# NDUFC2 (NADH dehydrogenase [ubiquinone] 1 subunit C2), Canis lupus

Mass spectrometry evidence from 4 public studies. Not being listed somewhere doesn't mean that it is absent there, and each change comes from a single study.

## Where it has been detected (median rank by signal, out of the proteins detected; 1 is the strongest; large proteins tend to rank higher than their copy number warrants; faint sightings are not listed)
- endothelial colony-forming cells; rank 960 of 7200 (1 study)
- mammary tumor; rank 790 of 2000 (1 study)

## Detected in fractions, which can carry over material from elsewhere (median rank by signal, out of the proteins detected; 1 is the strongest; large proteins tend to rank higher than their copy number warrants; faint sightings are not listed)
- cecum, mucus; rank 580 of 2700 (1 study)
- distal colon, mucus; rank 700 of 3600 (1 study)
- jejunum, mucus; rank 770 of 3500 (1 study)
- duodenum, mucus; rank 780 of 3300 (1 study)

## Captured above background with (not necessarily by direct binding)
- claudin 12 pull-down vs GFP alone [anti-GFP pull-downs from MDCK-C7 cells expressing tagged human claudins or GFP]: 2.4-fold (n=4)
- claudin 15 pull-down vs GFP alone [anti-GFP pull-downs from MDCK-C7 cells expressing tagged human claudins or GFP]: 3.1-fold (n=4)
- claudin 18.1 pull-down vs GFP alone [anti-GFP pull-downs from MDCK-C7 cells expressing tagged human claudins or GFP]: 3.5-fold (n=4)
- claudin 18.2 pull-down vs GFP alone [anti-GFP pull-downs from MDCK-C7 cells expressing tagged human claudins or GFP]: 3.2-fold (n=4)